**Metabolites identified in human fecal microbial cells incubated anaerobically with 13C-inulin**

Live bacteria were separated from fresh human stool by gentle centrifugation and incubated anaerobically for 24 hours with uniformly 13C-labelled inulin, a fermentable dietary fibre. The washed microbial cells were then extracted for polar metabolites and polyamines, with the aim of tracing fibre carbon into putrescine and spermidine. The study found that spermidine was made mainly through arginine and agmatine, rather than by the textbook spermidine synthase route from putrescine. The list gives compounds identified by spectral library matching, not their amounts.

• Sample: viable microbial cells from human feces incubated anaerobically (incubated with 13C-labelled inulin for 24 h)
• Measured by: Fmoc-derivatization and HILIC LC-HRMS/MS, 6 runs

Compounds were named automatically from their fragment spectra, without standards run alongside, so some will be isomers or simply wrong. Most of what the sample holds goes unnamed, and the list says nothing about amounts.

Phenylalanine: identified in 6 of 6 runs; Aspartic acid: identified in 4 of 6 runs; Glutamine: identified in 4 of 6 runs; Methionine sulfoxide: identified in 4 of 6 runs; Tyrosine: identified in 4 of 6 runs; Adenosine: identified in 3 of 6 runs; Citrulline: identified in 3 of 6 runs; cyclo(Tyr-Pro): identified in 3 of 6 runs; Cysteine-S-sulfate: identified in 3 of 6 runs; Cystine: identified in 3 of 6 runs; gamma-Glutamylglutamic acid: identified in 3 of 6 runs; Glutamic acid: identified in 3 of 6 runs; Histidine: identified in 3 of 6 runs; Methionine: identified in 3 of 6 runs; N-Acetylglutamic acid: identified in 3 of 6 runs; N-Acetylputrescine: identified in 3 of 6 runs; N6,N6,N6-Trimethyllysine: identified in 3 of 6 runs; Nicotinamide: identified in 3 of 6 runs; Nicotinamide riboside: identified in 3 of 6 runs; Proline: identified in 3 of 6 runs; Spermidine: identified in 3 of 6 runs.
Arginine: identified in 2 of 6 runs; Serine: identified in 2 of 6 runs.

Spermidine and N-acetylputrescine were matched alongside arginine and citrulline, consistent with active polyamine and arginine metabolism in the community. Sulfur amino acid derivatives such as cystine, cysteine-S-sulfate and methionine sulfoxide also appear; cystine and methionine sulfoxide can form by oxidation during handling. A fecal community mixes many species, so these compounds cannot be assigned to particular microbes.